## Danio rerio mthfd1a – C-1-tetrahydrofolate synthase, cytoplasmic [A0A8M6YUD7]

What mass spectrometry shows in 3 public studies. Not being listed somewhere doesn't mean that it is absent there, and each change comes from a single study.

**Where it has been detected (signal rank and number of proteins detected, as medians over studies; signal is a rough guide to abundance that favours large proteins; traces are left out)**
  PAC2 cells: no. 2300 of 6400 (1 study)
  sperm: no. 2400 of 4700 (1 study)
  embryo: no. 3800 of 7700 (1 study)